Mus musculus Ccdc124 – Coiled-coil domain-containing protein 124 (entries 1 to 155 of 311)

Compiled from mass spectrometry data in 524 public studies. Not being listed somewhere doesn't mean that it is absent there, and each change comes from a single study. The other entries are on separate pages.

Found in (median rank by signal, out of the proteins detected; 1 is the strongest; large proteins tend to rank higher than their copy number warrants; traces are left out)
- mini-oocytes  #670 of 6000 (1 study)
- lung adenocarcinoma cells  #750 of 5500 (1 study)
- renal proximal tubule cells  #540 of 2000 (1 study)
- small cell lung cancer cells  #960 of 5700 (1 study)
- activated CD4+ T cells  #920 of 4600 (2 studies, 740 to 1100)
- Th2 cells  #1200 of 7200 (2 studies, 990 to 1400)
- pluripotent stem cells  #1200 of 7000 (1 study)
- mast cells  #1200 of 6600 (1 study)
- MutuDC cells  #1200 of 6400 (1 study)
- Neuro-2a cells  #1200 of 6900 (3 studies, 750 to 1200)
- intestinal crypts  #940 of 4100 (1 study)
- cancer-associated fibroblasts  #1100 of 5500 (1 study)
- pancreatic cancer cells  #1300 of 7100 (1 study)
- CGR8 cells  #1300 of 6000 (1 study)
- femur  #1300 of 6200 (1 study)
- posterior presomitic mesoderm  #1400 of 7400 (1 study)
- C2C12 cells  #1300 of 6100 (2 studies, 940 to 1800)
- cortical cultures  #570 of 1100 (1 study)
- podocytes  #1500 of 7400 (1 study)
- pancreas  #1500 of 7400 (2 studies, 1300 to 1700)
- inhibitory forebrain neurons  #1100 of 3800 (1 study)
- neural progenitor cells  #1300 of 4600 (2 studies, 1000 to 1500)
- somites  #1600 of 7500 (1 study)
- bone marrow inflammatory monocytes  #1500 of 6700 (1 study)
- induced regulatory T cells  #1100 of 3800 (1 study)
- CLU177 cells  #1200 of 4100 (1 study)
- pelvis  #1500 of 6100 (1 study)
- morula  #1200 of 4300 (2 studies, 780 to 1700)
- anterior presomitic mesoderm  #1600 of 7500 (1 study)
- oocytes  #1200 of 3600 (4 studies, 470 to 2200)
- CD4+ T cells  #1700 of 7100 (7 studies, 990 to 3300)
- E0771 cells  #1500 of 6000 (1 study)
- late 2-cell embryo  #1400 of 5200 (2 studies, 1300 to 1500)
- CD8+ T cells  #1600 of 6700 (12 studies, middle half 1300 to 2000)
- fibroblasts  #1800 of 7900 (1 study)
- bone marrow  #1800 of 7600 (2 studies, 1700 to 1800)
- bone marrow monocytes  #1300 of 4100 (1 study)
- Hoxb8-derived macrophages  #1500 of 5100 (2 studies, 1400 to 1500)
- MPC3 cells  #1000 of 2500 (1 study)
- pancreatic cancer organoids  #1500 of 5100 (1 study)
- peripheral nerve  #1100 of 2900 (1 study)
- tenocytes  #1700 of 6200 (1 study)
- primary hepatocytes  #1500 of 4900 (2 studies, 770 to 2200)
- activated splenocytes  #1500 of 5000 (1 study)
- neuroblastoma tumor  #2000 of 8200 (2 studies)
- KPK cells  #1300 of 3700 (1 study)
- thymus  #1900 of 7800 (3 studies, 1200 to 2400)
- glomeruli  #2200 of 9700 (1 study)
- MEF cells  #1600 of 5100 (1 study)
- Hepa 1-6 cells  #1700 of 6100 (2 studies, 1200 to 2300)
- LLC cells  #1700 of 5500 (1 study)
- large intestine  #1900 of 7300 (1 study)
- diaphragm  #1800 of 6100 (1 study)
- T cells  #1800 of 6100 (3 studies, 1400 to 2000)
- embryonic fibroblasts  #1700 of 5500 (23 studies, middle half 1300 to 2100)
- late 1-cell embryo  #1700 of 5200 (2 studies, 1500 to 1900)
- retinal progenitor cells  #1600 of 4700 (1 study)
- Pfa1 embryonic fibroblasts  #1000 of 1900 (1 study)
- gonadal adipose tissue  #1900 of 6400 (1 study)
- embryonic stem cells  #1600 of 5000 (25 studies, middle half 1400 to 1900)
- head  #1800 of 5800 (1 study)
- RIL-175 cells  #1000 of 1900 (1 study)
- blood progenitor cells  #2200 of 8300 (1 study)
- forearm bone  #1900 of 6400 (1 study)
- hematopoietic progenitor cells  #1900 of 6600 (1 study)
- immortalized bone marrow-derived macrophages  #1600 of 4300 (4 studies, 1100 to 2500)
- LM3 cells  #1800 of 5800 (1 study)
- spinal cord stem cell cultures  #1700 of 4900 (1 study)
- MII oocytes  #1800 of 5200 (2 studies, 1500 to 2000)
- tibialis anterior muscle  #1200 of 2300 (2 studies, 550 to 1800)
- leukemia stem cells  #1900 of 6100 (2 studies, 1600 to 2300)
- mIMCD-3 cells  #1800 of 5100 (2 studies, 1700 to 1800)
- hepatoma cells  #2300 of 8600 (1 study)
- soleus muscle  #1700 of 4500 (4 studies, 750 to 2100)
- embryonic cerebral cortex  #2000 of 6200 (2 studies, 1900 to 2100)
- full-grown oocytes  #1600 of 3800 (2 studies, 1300 to 1800)
- gastrocnemius muscle  #1500 of 3400 (5 studies, 460 to 2400)
- Pfa1 cells  #1600 of 4100 (1 study)
- C2C12 myotubes  #1600 of 3700 (4 studies, 970 to 2300)
- embryo head  #2200 of 7400 (1 study)
- peritoneal macrophages  #2100 of 6800 (1 study)
- colon epithelium (Mus musculus with Citrobacter rodentium)  #2000 of 6300 (1 study)
- natural killer cells  #1800 of 4600 (2 studies, 1500 to 2000)
- neural stem cells  #1600 of 4000 (3 studies, 1200 to 1700)
- RAW264.7 cells  #1900 of 5100 (4 studies, 880 to 2900)
- intestine  #2300 of 7600 (3 studies, 1800 to 2900)
- neocortex  #1900 of 5100 (1 study)
- blastocyst  #1800 of 4400 (3 studies, 780 to 2500)
- BV-2 cells  #2100 of 6200 (3 studies, 1500 to 2900)
- spermatocytes  #2300 of 7000 (1 study)
- dentate gyrus  #1900 of 4700 (1 study)
- B16 cells  #2100 of 5600 (1 study)
- cardiac endothelial cells  #1300 of 2100 (1 study)
- cardiac outflow tract  #2200 of 6200 (1 study)
- hepatocytes  #2000 of 5300 (4 studies, 250 to 4100)
- bone marrow-derived macrophages  #2200 of 6200 (7 studies, 1800 to 3000)
- mammary tumor cells  #1500 of 2800 (2 studies, 1300 to 1600)
- lymph node T cells  #2300 of 7000 (1 study)
- Th17 cells  #2200 of 6000 (1 study)
- naive CD4+ T cells  #1700 of 3800 (3 studies, 670 to 2100)
- embryo  #2100 of 5400 (2 studies, 1900 to 2300)
- spermatogonia  #2200 of 5900 (2 studies, 1800 to 2600)
- spleen  #2500 of 7500 (9 studies, middle half 1400 to 2800)
- olfactory bulb  #1700 of 3600 (1 study)
- bone marrow neutrophils  #1800 of 4000 (3 studies, 1500 to 2600)
- microglia  #2300 of 6100 (6 studies, 1200 to 2700)
- lens fiber cells  #1400 of 2300 (1 study)
- skeletal muscle  #1800 of 3800 (9 studies, middle half 1700 to 2000)
- triceps brachii muscle  #1300 of 2000 (1 study)
- lung tumor  #2100 of 5000 (2 studies, 1700 to 2500)
- pre-B cells  #1600 of 3000 (2 studies, 1400 to 1900)
- blood basophils  #1800 of 3700 (1 study)
- AML cells  #2200 of 5600 (1 study)
- NIH-3T3 cells  #2100 of 4900 (7 studies, 1000 to 2600)
- lineage-negative bone marrow cells  #1900 of 4000 (1 study)
- AML12 cells  #1900 of 4100 (3 studies, 1400 to 2400)
- bone marrow pro/pre-B cells  #2000 of 4200 (1 study)
- retina  #2100 of 4800 (7 studies, 620 to 3900)
- B16-F10 cells  #2600 of 7400 (1 study)
- Ba/F3 cells  #2200 of 5300 (2 studies, 1400 to 3000)
- kidney abscess (Mus musculus with Staphylococcus aureus)  #1400 of 2100 (1 study)
- spleen B cells  #2300 of 5900 (2 studies, 2300 to 2400)
- spinal cord neural stem cells  #2200 of 5400 (1 study)
- pancreatic epithelial cells  #2200 of 5400 (1 study)
- BMA3.1A7 cells  #2300 of 5500 (1 study)
- muscle stem cells  #2400 of 5900 (2 studies, 2200 to 2500)
- lens  #1700 of 3100 (2 studies, 1500 to 1900)
- heart  #2100 of 4500 (21 studies, middle half 1400 to 2700)
- KP-1 cells  #1900 of 3600 (1 study)
- dorsal root ganglion  #3000 of 8800 (2 studies, 2800 to 3100)
- liver  #2300 of 5400 (61 studies, middle half 1800 to 2800)
- marginal zone B cells  #2200 of 4900 (1 study)
- splenic marginal zone B cells  #2200 of 4900 (1 study)
- cultured microglia  #2700 of 7000 (1 study)
- Paneth cells (Mus musculus with Salmonella enterica)  #2100 of 4600 (1 study)
- cytotoxic T cells  #2600 of 6600 (5 studies, 1700 to 2900)
- Paneth cells  #2200 of 4600 (1 study)
- naive CD8+ T cells  #2200 of 4700 (2 studies, 1600 to 2800)
- abscess interface (Mus musculus with Staphylococcus aureus)  #1500 of 2200 (1 study)
- testis  #2800 of 7200 (5 studies, 2400 to 3400)
- round spermatids  #2600 of 6100 (2 studies, 2100 to 3000)
- NCU10K cells  #2000 of 3600 (1 study)
- skin fibroblasts  #2400 of 5400 (1 study)
- glomerulus  #2600 of 6200 (4 studies, 1000 to 3200)
- MH22a cells  #2700 of 6300 (1 study)
- sciatic nerve  #2700 of 6400 (5 studies, 1500 to 3400)
- brown adipose tissue  #2600 of 6000 (4 studies, 1800 to 2900)
- Hoxb8-FL cells  #1700 of 2600 (1 study)
- adipose tissue  #2700 of 6500 (1 study)
- cardiomyocytes  #2600 of 5800 (2 studies, 1700 to 3400)
- reticulocytes  #1700 of 2500 (1 study)
- heart left ventricle  #2200 of 4200 (3 studies, 1800 to 2400)
- GT1-7 cells  #2100 of 3700 (1 study)
- thalamus  #3200 of 8800 (1 study)
- quadriceps muscle  #2200 of 4200 (2 studies, 1300 to 3100)